**BT_1370 – NAD dependent nucleotide-diphosphate-sugar epimerase, Bacteroides thetaiotaomicron**

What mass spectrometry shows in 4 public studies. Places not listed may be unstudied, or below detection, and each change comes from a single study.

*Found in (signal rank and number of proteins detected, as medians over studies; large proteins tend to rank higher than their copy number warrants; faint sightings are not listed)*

- cultured cells (Bacteroides thetaiotaomicron with Agathobacter rectalis); #440 of 2000 (1 study)
- cultured cells; #580 of 1900 (4 studies, 330 to 920)

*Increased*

- Bacteroides thetaiotaomicron VPI-5482 cultures in minimal medium; egg-white protein vs glucose as sole carbon source: 1.7x (n=3)
- Bacteroides thetaiotaomicron VPI-5482 cultures in minimal medium; mucin vs glucose as sole carbon source: 2.6x (n=3)
- Bacteroides thetaiotaomicron VPI-5482 cultures in minimal medium; soy protein vs glucose as sole carbon source: 1.9x (n=3)

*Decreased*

- whole cells of Bacteroides thetaiotaomicron VPI-5482; BT1221 (G6PDH) deletion vs wild type: 1.7x (n=6)